**ST 27:2;O**

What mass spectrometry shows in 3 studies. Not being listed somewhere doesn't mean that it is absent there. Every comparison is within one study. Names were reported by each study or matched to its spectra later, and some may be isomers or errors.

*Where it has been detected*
17CM98 cells (Canis lupus familiaris): 1 study
Abram cells (Canis lupus familiaris): 1 study
Angus cells (Canis lupus familiaris): 1 study
Bliley cells (Canis lupus familiaris): 1 study
C2 cells (Canis lupus familiaris): 1 study
CML10C2 cells (Canis lupus familiaris): 1 study
CML6M cells (Canis lupus familiaris): 1 study
CMT12 cells (Canis lupus familiaris): 1 study
CMT27 cells (Canis lupus familiaris): 1 study
CTAC cells (Canis lupus familiaris): 1 study
Cindy-HSA cells (Canis lupus familiaris): 1 study
D17 cells (Canis lupus familiaris): 1 study
DH82 cells (Canis lupus familiaris): 1 study
Den-HSA cells (Canis lupus familiaris): 1 study
Gracie cells (Canis lupus familiaris): 1 study
HMPOS cells (Canis lupus familiaris): 1 study
Jones cells (Canis lupus familiaris): 1 study
Kinsey cells (Canis lupus familiaris): 1 study
McKinley cells (Canis lupus familiaris): 1 study
Moresco cells (Canis lupus familiaris): 1 study
Nike cells (Canis lupus familiaris): 1 study
OS24 cells (Canis lupus familiaris): 1 study
OSA8 cells (Canis lupus familiaris): 1 study
PARKS cells (Canis lupus familiaris): 1 study
SB cells (Canis lupus familiaris): 1 study
STSA-1 cells (Canis lupus familiaris): 1 study
Tyler1 cells (Canis lupus familiaris): 1 study
Tyler2 cells (Canis lupus familiaris): 1 study
Yamane cells (Canis lupus familiaris): 1 study
whole body (Haemonchus contortus): 1 study
intestinal lumen (Homo sapiens): 1 study
stool (Homo sapiens): 1 study